Title: CDC73 (Cell division cycle 73) in Sus scrofa

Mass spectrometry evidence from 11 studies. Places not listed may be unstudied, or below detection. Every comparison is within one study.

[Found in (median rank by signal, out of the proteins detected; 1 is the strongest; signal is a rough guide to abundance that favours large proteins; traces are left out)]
• granulosa cells  no. 1200 of 3700 (2 studies, 1200 to 1300)
• endometrium  no. 2000 of 5100 (1 study)
• duodenum  no. 1800 of 3500 (1 study)
• pancreas  no. 2500 of 6500 (2 studies, 2400 to 2700)
• stomach fundus  no. 1600 of 2400 (1 study)
• anterior pituitary cells  no. 2700 of 6400 (1 study)
• pancreatic ductal organoids  no. 3100 of 8300 (1 study)
• lung  no. 2900 of 6100 (1 study)
• liver  no. 3700 of 5600 (1 study)
• pituitary gland  no. 4300 of 6400 (1 study)